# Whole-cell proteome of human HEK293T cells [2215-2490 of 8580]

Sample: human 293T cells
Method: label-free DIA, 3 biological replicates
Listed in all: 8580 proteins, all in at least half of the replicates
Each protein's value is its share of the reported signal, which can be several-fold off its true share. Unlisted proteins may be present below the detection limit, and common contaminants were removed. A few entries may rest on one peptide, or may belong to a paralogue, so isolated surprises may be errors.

2215. PPP1R9B (Neurabin-2) [67 ppm]
2216. DCXR (L-xylulose reductase) [67 ppm]
2217. GMPR2 (GMP reductase 2) [67 ppm]
2218. NDUFS4 (NADH dehydrogenase [ubiquinone] iron-sulfur protein 4, mitochondrial) [67 ppm]
2219. GMPPA (Mannose-1-phosphate guanylyltransferase regulatory subunit alpha) [67 ppm]
2220. DRG2 (Developmentally-regulated GTP-binding protein 2) [67 ppm]
2221. NNT (NAD(P) transhydrogenase, mitochondrial) [67 ppm]
2222. APMAP (Adipocyte plasma membrane-associated protein) [67 ppm]
2223. RAB6A (Ras-related protein Rab-6A) [67 ppm]
2224. LIG3 (DNA ligase 3) [67 ppm]
2225. TACO1 (Translational activator of cytochrome c oxidase 1) [67 ppm]
2226. MRPS26 (Small ribosomal subunit protein mS26) [66 ppm]
2227. MPP2 (MAGUK p55 subfamily member 2) [66 ppm]
2228. ECD (Protein ecdysoneless homolog) [66 ppm]
2229. TMED2 (Transmembrane emp24 domain-containing protein 2) [66 ppm]
2230. DPF2 (Zinc finger protein ubi-d4) [66 ppm]
2231. JMJD4 (2-oxoglutarate and iron-dependent oxygenase JMJD4) [66 ppm]
2232. GAMT (Guanidinoacetate N-methyltransferase) [66 ppm]
2233. UAP1L1 (UDP-N-acetylhexosamine pyrophosphorylase-like protein 1) [66 ppm]
2234. KMT2C (Histone-lysine N-methyltransferase 2C) [66 ppm]
2235. TMED4 (Transmembrane emp24 domain-containing protein 4) [66 ppm]
2236. AK1 (Adenylate kinase isoenzyme 1) [66 ppm]
2237. CUTC (Copper homeostasis protein cutC homolog) [66 ppm]
2238. ELAVL2 (ELAV-like protein 2) [66 ppm]
2239. YRDC (Threonylcarbamoyl-AMP synthase) [66 ppm]
2240. NIPSNAP2 (Protein NipSnap homolog 2) [66 ppm]
2241. TMX2 (Thioredoxin-related transmembrane protein 2) [66 ppm]
2242. NUBP1 (Cytosolic Fe-S cluster assembly factor NUBP1) [66 ppm]
2243. ACYP1 (Acylphosphatase-1) [66 ppm]
2244. ATL2 (Atlastin-2) [66 ppm]
2245. RBMS1 (RNA-binding motif, single-stranded-interacting protein 1) [66 ppm]
2246. DOCK7 (Dedicator of cytokinesis protein 7) [66 ppm]
2247. NELFE (Negative elongation factor E) [66 ppm]
2248. NDUFA12 (NADH dehydrogenase [ubiquinone] 1 alpha subcomplex subunit 12) [66 ppm]
2249. SDF2L1 (Stromal cell-derived factor 2-like protein 1) [66 ppm]
2250. EMC2 (ER membrane protein complex subunit 2) [66 ppm]
2251. SENP3 (Sentrin-specific protease 3) [66 ppm]
2252. OCRL (Inositol polyphosphate 5-phosphatase OCRL) [65 ppm]
2253. PPIL3 (Peptidyl-prolyl cis-trans isomerase-like 3) [65 ppm]
2254. TJP2 (Tight junction protein 2) [65 ppm]
2255. ESYT2 (Extended synaptotagmin-2) [65 ppm]
2256. ENOPH1 (Enolase-phosphatase E1) [65 ppm]
2257. PLTP (Phospholipid transfer protein) [65 ppm]
2258. AARS2 (Alanine--tRNA ligase, mitochondrial) [65 ppm]
2259. UBE2Z (Ubiquitin-conjugating enzyme E2 Z) [65 ppm]
2260. RBFOX2 (RNA binding protein fox-1 homolog 2) [65 ppm]
2261. EPB41 (Protein 4.1) [65 ppm]
2262. LRBA (Lipopolysaccharide-responsive and beige-like anchor protein) [65 ppm]
2263. AP3B1 (AP-3 complex subunit beta-1) [65 ppm]
2264. ASTN2 (Astrotactin-2) [65 ppm]
2265. CSK (Tyrosine-protein kinase CSK) [65 ppm]
2266. HAUS6 (HAUS augmin-like complex subunit 6) [65 ppm]
2267. AK4 (Adenylate kinase 4, mitochondrial) [65 ppm]
2268. SSU72 (RNA polymerase II subunit A C-terminal domain phosphatase SSU72) [65 ppm]
2269. CLPX (ATP-dependent clpX-like chaperone, mitochondrial) [65 ppm]
2270. CCDC12 (Coiled-coil domain-containing protein 12) [65 ppm]
2271. FHOD1 (FH1/FH2 domain-containing protein 1) [65 ppm]
2272. PRRC2A (Protein PRRC2A) [65 ppm]
2273. PTGR1 (Prostaglandin reductase 1) [65 ppm]
2274. MMTAG2 (Multiple myeloma tumor-associated protein 2) [65 ppm]
2275. RBM34 (RNA-binding protein 34) [65 ppm]
2276. FLII (Protein flightless-1 homolog) [65 ppm]
2277. DNAJC13 (DnaJ homolog subfamily C member 13) [65 ppm]
2278. GLB1 (Beta-galactosidase) [64 ppm]
2279. ACACA (Acetyl-CoA carboxylase 1) [64 ppm]
2280. MCRIP1 (Mapk-regulated corepressor-interacting protein 1) [64 ppm]
2281. PYM1 (Partner of Y14 and mago) [64 ppm]
2282. RALB (Ras-related protein Ral-B) [64 ppm]
2283. DDX10 (Probable ATP-dependent RNA helicase DDX10) [64 ppm]
2284. POLR3H (DNA-directed RNA polymerase III subunit RPC8) [64 ppm]
2285. COMMD2 (COMM domain-containing protein 2) [64 ppm]
2286. GNAS (Guanine nucleotide-binding protein G(s) subunit alpha isoforms short) [64 ppm]
2287. MRRF (Ribosome-recycling factor, mitochondrial) [64 ppm]
2288. OGDH (2-oxoglutarate dehydrogenase complex component E1) [64 ppm]
2289. WDR44 (WD repeat-containing protein 44) [64 ppm]
2290. FAM120A (Constitutive coactivator of PPAR-gamma-like protein 1) [64 ppm]
2291. TPD52 (Tumor protein D52) [64 ppm]
2292. TNPO3 (Transportin-3) [64 ppm]
2293. TUT7 (Terminal uridylyltransferase 7) [64 ppm]
2294. SLC25A10 (Mitochondrial dicarboxylate carrier) [64 ppm]
2295. CPD (Carboxypeptidase D) [64 ppm]
2296. ATAD3B (ATPase family AAA domain-containing protein 3B) [64 ppm]
2297. MTMR3 (Phosphatidylinositol-3,5-bisphosphate 3-phosphatase MTMR3) [64 ppm]
2298. ANKRD17 (Ankyrin repeat domain-containing protein 17) [64 ppm]
2299. NUP107 (Nuclear pore complex protein Nup107) [64 ppm]
2300. DIS3L2 (DIS3-like exonuclease 2) [64 ppm]
2301. DPH5 (Diphthine methyl ester synthase) [63 ppm]
2302. GTF3C3 (General transcription factor 3C polypeptide 3) [63 ppm]
2303. ECH1 (Delta(3,5)-Delta(2,4)-dienoyl-CoA isomerase, mitochondrial) [63 ppm]
2304. PTPN1 (Tyrosine-protein phosphatase non-receptor type 1) [63 ppm]
2305. TP53RK (EKC/KEOPS complex subunit TP53RK) [63 ppm]
2306. CDH2 (Cadherin-2) [63 ppm]
2307. PACSIN2 (Protein kinase C and casein kinase substrate in neurons protein 2) [63 ppm]
2308. HINT2 (Adenosine 5'-monophosphoramidase HINT2) [63 ppm]
2309. INTS9 (Integrator complex subunit 9) [63 ppm]
2310. NT5C3B (7-methylguanosine phosphate-specific 5'-nucleotidase) [63 ppm]
2311. MACROD1 (ADP-ribose glycohydrolase MACROD1) [63 ppm]
2312. SCRN1 (Secernin-1) [63 ppm]
2313. PKN2 (Serine/threonine-protein kinase N2) [63 ppm]
2314. ITGB1 (Integrin beta-1) [63 ppm]
2315. NOP14 (Nucleolar protein 14) [63 ppm]
2316. MAP1S (Microtubule-associated protein 1S) [63 ppm]
2317. CISD1 (CDGSH iron-sulfur domain-containing protein 1) [63 ppm]
2318. SLAMF6 (SLAM family member 6) [63 ppm]
2319. ATRN (Attractin) [63 ppm]
2320. GMPPB (Mannose-1-phosphate guanylyltransferase catalytic subunit beta) [63 ppm]
2321. KIN (DNA/RNA-binding protein KIN17) [63 ppm]
2322. UTP4 (U3 small nucleolar RNA-associated protein 4 homolog) [63 ppm]
2323. POLR1D (DNA-directed RNA polymerases I and III subunit RPAC2) [63 ppm]
2324. YARS2 (Tyrosine--tRNA ligase, mitochondrial) [63 ppm]
2325. SCAMP1 (Secretory carrier-associated membrane protein 1) [63 ppm]
2326. CERS4 (Ceramide synthase 4) [63 ppm]
2327. BCHE (Cholinesterase) [63 ppm]
2328. MIS18A (Protein Mis18-alpha) [63 ppm]
2329. RPP30 (Ribonuclease P protein subunit p30) [63 ppm]
2330. POLR3F (DNA-directed RNA polymerase III subunit RPC6) [63 ppm]
2331. WDHD1 (WD repeat and HMG-box DNA-binding protein 1) [63 ppm]
2332. CPSF1 (Cleavage and polyadenylation specificity factor subunit 1) [63 ppm]
2333. NOP16 (Nucleolar protein 16) [63 ppm]
2334. CCDC167 (Coiled-coil domain-containing protein 167) [62 ppm]
2335. RIC8A (Chaperone Ric-8A) [62 ppm]
2336. SMIM11 (Small integral membrane protein 11) [62 ppm]
2337. RAB18 (Ras-related protein Rab-18) [62 ppm]
2338. PAPSS2 (Bifunctional 3'-phosphoadenosine 5'-phosphosulfate synthase 2) [62 ppm]
2339. EXOSC2 (Exosome complex component RRP4) [62 ppm]
2340. MRPS5 (Small ribosomal subunit protein uS5m) [62 ppm]
2341. SBNO1 (Protein strawberry notch homolog 1) [62 ppm]
2342. YIPF5 (Protein YIPF5) [62 ppm]
2343. GTPBP10 (GTP-binding protein 10) [62 ppm]
2344. BAG2 (BAG family molecular chaperone regulator 2) [62 ppm]
2345. MRPL3 (Large ribosomal subunit protein uL3m) [62 ppm]
2346. SNRNP27 (U4/U6.U5 small nuclear ribonucleoprotein 27 kDa protein) [62 ppm]
2347. POLR2A (DNA-directed RNA polymerase II subunit RPB1) [62 ppm]
2348. LIN9 (Protein lin-9 homolog) [62 ppm]
2349. BCAT1 (Branched-chain-amino-acid aminotransferase, cytosolic) [62 ppm]
2350. CAT (Catalase) [62 ppm]
2351. CAPNS1 (Calpain small subunit 1) [62 ppm]
2352. STAT1 (Signal transducer and activator of transcription 1-alpha/beta) [62 ppm]
2353. UBXN7 (UBX domain-containing protein 7) [62 ppm]
2354. PNKD (Probable thioesterase PNKD) [62 ppm]
2355. SPC25 (Kinetochore protein Spc25) [62 ppm]
2356. GEMIN2 (Gem-associated protein 2) [62 ppm]
2357. TFB1M (Dimethyladenosine transferase 1, mitochondrial) [62 ppm]
2358. HP1BP3 (Heterochromatin protein 1-binding protein 3) [62 ppm]
2359. MRPS18B (Small ribosomal subunit protein mS40) [62 ppm]
2360. BMS1 (Ribosome biogenesis protein BMS1 homolog) [62 ppm]
2361. IWS1 (Protein IWS1 homolog) [62 ppm]
2362. JMJD6 (Bifunctional arginine demethylase and lysyl-hydroxylase JMJD6) [62 ppm]
2363. MMS19 (MMS19 nucleotide excision repair protein homolog) [62 ppm]
2364. SNCA (Alpha-synuclein) [61 ppm]
2365. CEP290 (Centrosomal protein of 290 kDa) [61 ppm]
2366. DAG1 (Dystroglycan 1) [61 ppm]
2367. COA4 (Cytochrome c oxidase assembly factor 4 homolog, mitochondrial) [61 ppm]
2368. GTPBP3 (5-taurinomethyluridine-[tRNA] synthase subunit GTPB3, mitochondrial) [61 ppm]
2369. UBE4A (Ubiquitin conjugation factor E4 A) [61 ppm]
2370. NDUFS6 (NADH dehydrogenase [ubiquinone] iron-sulfur protein 6, mitochondrial) [61 ppm]
2371. CPVL (Probable serine carboxypeptidase CPVL) [61 ppm]
2372. POLA2 (DNA polymerase alpha subunit B) [61 ppm]
2373. RSL24D1 (Probable ribosome biogenesis protein RLP24) [61 ppm]
2374. MRPL49 (Large ribosomal subunit protein mL49) [61 ppm]
2375. CARMIL2 (Capping protein, Arp2/3 and myosin-I linker protein 2) [61 ppm]
2376. NCSTN (Nicastrin) [61 ppm]
2377. EXOC4 (Exocyst complex component 4) [61 ppm]
2378. RAB3GAP1 (Rab3 GTPase-activating protein catalytic subunit) [61 ppm]
2379. CFAP298 (Cilia- and flagella-associated protein 298) [61 ppm]
2380. CASP3 (Caspase-3) [61 ppm]
2381. TRMT10C (tRNA methyltransferase 10 homolog C) [61 ppm]
2382. PARD6B (Partitioning defective 6 homolog beta) [61 ppm]
2383. QNG1 (Queuosine 5'-phosphate N-glycosylase/hydrolase) [61 ppm]
2384. CTBP2 (C-terminal-binding protein 2) [61 ppm]
2385. WNK1 (Serine/threonine-protein kinase WNK1) [61 ppm]
2386. PBRM1 (Protein polybromo-1) [61 ppm]
2387. FOXK2 (Forkhead box protein K2) [61 ppm]
2388. MRPL2 (Large ribosomal subunit protein uL2m) [60 ppm]
2389. STX12 (Syntaxin-12) [60 ppm]
2390. MRPL9 (Large ribosomal subunit protein bL9m) [60 ppm]
2391. MPHOSPH10 (U3 small nucleolar ribonucleoprotein protein MPP10) [60 ppm]
2392. ARPC1B (Actin-related protein 2/3 complex subunit 1B) [60 ppm]
2393. EBP (3-beta-hydroxysteroid-Delta(8),Delta(7)-isomerase) [60 ppm]
2394. CETN2 (Centrin-2) [60 ppm]
2395. LRCH1 (Leucine-rich repeat and calponin homology domain-containing protein 1) [60 ppm]
2396. TSPAN3 (Tetraspanin-3) [60 ppm]
2397. CACHD1 (VWFA and cache domain-containing protein 1) [60 ppm]
2398. GJB3 (Gap junction beta-3 protein) [60 ppm]
2399. EIF4E2 (Eukaryotic translation initiation factor 4E type 2) [60 ppm]
2400. SRPK2 (SRSF protein kinase 2) [60 ppm]
2401. LGALSL (Galectin-related protein) [60 ppm]
2402. HDAC1 (Histone deacetylase 1) [60 ppm]
2403. GNB1L (Guanine nucleotide-binding protein subunit beta-like protein 1) [60 ppm]
2404. ALKBH5 (RNA demethylase ALKBH5) [60 ppm]
2405. MRPL15 (Large ribosomal subunit protein uL15m) [60 ppm]
2406. NSMCE1 (Non-structural maintenance of chromosomes element 1 homolog) [60 ppm]
2407. HEXA (Beta-hexosaminidase subunit alpha) [60 ppm]
2408. RAB13 (Ras-related protein Rab-13) [60 ppm]
2409. ANAPC4 (Anaphase-promoting complex subunit 4) [60 ppm]
2410. IGBP1 (Immunoglobulin-binding protein 1) [60 ppm]
2411. GLMN (Glomulin) [60 ppm]
2412. ARFGAP1 (ADP-ribosylation factor GTPase-activating protein 1) [60 ppm]
2413. LANCL2 (LanC-like protein 2) [60 ppm]
2414. NCAPD3 (Condensin-2 complex subunit D3) [60 ppm]
2415. EIF2AK2 (Interferon-induced, double-stranded RNA-activated protein kinase) [59 ppm]
2416. GFUS (GDP-L-fucose synthase) [59 ppm]
2417. MORF4L1 (Mortality factor 4-like protein 1) [59 ppm]
2418. ILVBL (2-hydroxyacyl-CoA lyase 2) [59 ppm]
2419. BLVRB (Flavin reductase (NADPH)) [59 ppm]
2420. PLOD1 (Procollagen-lysine,2-oxoglutarate 5-dioxygenase 1) [59 ppm]
2421. SSR3 (Translocon-associated protein subunit gamma) [59 ppm]
2422. GHITM (Growth hormone-inducible transmembrane protein) [59 ppm]
2423. CIAO2B (Cytosolic iron-sulfur assembly component 2B) [59 ppm]
2424. CNOT2 (CCR4-NOT transcription complex subunit 2) [59 ppm]
2425. NRDE2 (Nuclear exosome regulator NRDE2) [59 ppm]
2426. CNOT3 (CCR4-NOT transcription complex subunit 3) [59 ppm]
2427. SUPT5H (Transcription elongation factor SPT5) [59 ppm]
2428. DNAJB12 (DnaJ homolog subfamily B member 12) [59 ppm]
2429. TRUB1 (Pseudouridylate synthase TRUB1) [59 ppm]
2430. QTRT1 (Queuine tRNA-ribosyltransferase catalytic subunit 1) [59 ppm]
2431. TOR1AIP2 (Torsin-1A-interacting protein 2) [59 ppm]
2432. ROMO1 (Reactive oxygen species modulator 1) [59 ppm]
2433. TK1 (Thymidine kinase, cytosolic) [59 ppm]
2434. MVP (Major vault protein) [59 ppm]
2435. FAF1 (FAS-associated factor 1) [59 ppm]
2436. ANLN (Anillin) [59 ppm]
2437. GON7 (EKC/KEOPS complex subunit GON7) [59 ppm]
2438. EMC7 (Endoplasmic reticulum membrane protein complex subunit 7) [59 ppm]
2439. TPP2 (Tripeptidyl-peptidase 2) [59 ppm]
2440. ATP6V1C1 (V-type proton ATPase subunit C 1) [59 ppm]
2441. POLR3C (DNA-directed RNA polymerase III subunit RPC3) [59 ppm]
2442. MGST3 (Glutathione S-transferase 3, mitochondrial) [59 ppm]
2443. EXOSC8 (Exosome complex component RRP43) [59 ppm]
2444. MLEC (Malectin) [59 ppm]
2445. ASPH (Aspartyl/asparaginyl beta-hydroxylase) [59 ppm]
2446. NUDT9 (ADP-ribose pyrophosphatase, mitochondrial) [58 ppm]
2447. MAP2K3 (Dual specificity mitogen-activated protein kinase kinase 3) [58 ppm]
2448. GET4 (Golgi to ER traffic protein 4 homolog) [58 ppm]
2449. GIPC1 (PDZ domain-containing protein GIPC1) [58 ppm]
2450. MRPL48 (Large ribosomal subunit protein mL48) [58 ppm]
2451. MAPK1IP1L (MAPK-interacting and spindle-stabilizing protein-like) [58 ppm]
2452. AUP1 (Lipid droplet-regulating VLDL assembly factor AUP1) [58 ppm]
2453. CASK (Peripheral plasma membrane protein CASK) [58 ppm]
2454. TPM1 (Tropomyosin alpha-1 chain) [58 ppm]
2455. DKK3 (Dickkopf-related protein 3) [58 ppm]
2456. PCM1 (Pericentriolar material 1 protein) [58 ppm]
2457. UQCRB (Cytochrome b-c1 complex subunit 7) [58 ppm]
2458. EIF4G3 (Eukaryotic translation initiation factor 4 gamma 3) [58 ppm]
2459. NDUFA7 (NADH dehydrogenase [ubiquinone] 1 alpha subcomplex subunit 7) [58 ppm]
2460. RNF25 (E3 ubiquitin-protein ligase RNF25) [58 ppm]
2461. CBFB (Core-binding factor subunit beta) [58 ppm]
2462. STAT3 (Signal transducer and activator of transcription 3) [58 ppm]
2463. DDX41 (Probable ATP-dependent RNA helicase DDX41) [58 ppm]
2464. CA8 (Carbonic anhydrase-related protein) [58 ppm]
2465. AATF (Protein AATF) [58 ppm]
2466. CCDC50 (Coiled-coil domain-containing protein 50) [58 ppm]
2467. BUD31 (Protein BUD31 homolog) [58 ppm]
2468. HGS (Hepatocyte growth factor-regulated tyrosine kinase substrate) [58 ppm]
2469. MRM3 (rRNA methyltransferase 3, mitochondrial) [58 ppm]
2470. MRPS6 (Small ribosomal subunit protein bS6m) [58 ppm]
2471. CDC7 (Cell division cycle 7-related protein kinase) [58 ppm]
2472. NCKAP1 (Nck-associated protein 1) [57 ppm]
2473. LYRM7 (Complex III assembly factor LYRM7) [57 ppm]
2474. ZC3H4 (Zinc finger CCCH domain-containing protein 4) [57 ppm]
2475. PPP2R5D (Serine/threonine-protein phosphatase 2A 56 kDa regulatory subunit delta isoform) [57 ppm]
2476. UBLCP1 (Ubiquitin-like domain-containing CTD phosphatase 1) [57 ppm]
2477. RAP1GDS1 (Rap1 GTPase-GDP dissociation stimulator 1) [57 ppm]
2478. MRPL32 (Large ribosomal subunit protein bL32m) [57 ppm]
2479. SELL (L-selectin) [57 ppm]
2480. PAPOLA (Poly(A) polymerase alpha) [57 ppm]
2481. APP (Amyloid-beta precursor protein) [57 ppm]
2482. UQCR10 (Cytochrome b-c1 complex subunit 9) [57 ppm]
2483. MAGT1 (Dolichyl-diphosphooligosaccharide--protein glycosyltransferase subunit MAGT1) [57 ppm]
2484. ACADSB (Short/branched chain specific acyl-CoA dehydrogenase, mitochondrial) [57 ppm]
2485. INA (Alpha-internexin) [57 ppm]
2486. MIEN1 (Migration and invasion enhancer 1) [57 ppm]
2487. WAPL (Wings apart-like protein homolog) [57 ppm]
2488. DRAP1 (Dr1-associated corepressor) [57 ppm]
2489. RBM7 (RNA-binding protein 7) [57 ppm]
2490. DCAF13 (DDB1- and CUL4-associated factor 13) [57 ppm]